**Oryza sativa XTH8 Xyloglucan endotransglycosylase/hydrolase protein 8**

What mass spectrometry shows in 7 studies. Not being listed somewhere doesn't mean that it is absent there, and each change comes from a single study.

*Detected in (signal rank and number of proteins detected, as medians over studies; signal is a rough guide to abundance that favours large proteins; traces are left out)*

  shoot | no. 280 of 4300 (1 study)
  shoot (Oryza sativa with Rhizoctonia solani) | no. 420 of 4300 (1 study)
  seed | no. 690 of 6000 (1 study)
  leaf | no. 910 of 6200 (5 studies, 510 to 3700)
  seedling | no. 2700 of 4200 (1 study)

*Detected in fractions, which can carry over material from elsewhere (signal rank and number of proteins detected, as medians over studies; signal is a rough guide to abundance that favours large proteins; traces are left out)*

  shoot, extracellular vesicles | no. 590 of 3900 (1 study)

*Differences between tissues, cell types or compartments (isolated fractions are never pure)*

  seed vs leaf [Oryza sativa]: 1.7× higher (n=3)